**A0A147BSS4 – Putative biotinidase and vanin in Ixodes ricinus**

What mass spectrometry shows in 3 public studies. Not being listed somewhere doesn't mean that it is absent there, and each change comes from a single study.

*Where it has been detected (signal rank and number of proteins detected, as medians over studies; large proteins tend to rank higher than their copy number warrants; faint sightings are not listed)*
  midgut | #300 of 940 (2 studies, 290 to 320)

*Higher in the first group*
  midgut of Ixodes ricinus nymphs | two days of feeding vs unfed | 1.7x (n=3)
  midgut of Ixodes ricinus nymphs | fully fed vs unfed | 3.7x (n=3)
  midgut of adult female Ixodes ricinus ticks | 3 days of feeding vs unfed | 2.6x (n=3)
  midgut of adult female Ixodes ricinus ticks | 5 days of feeding vs unfed | 3x (n=3)
  midgut of adult female Ixodes ricinus ticks | 11 days after detachment vs unfed | 4x (n=3)
  midgut of Ixodes ricinus nymphs | blood feeding vs serum feeding | 7.6x (n=3)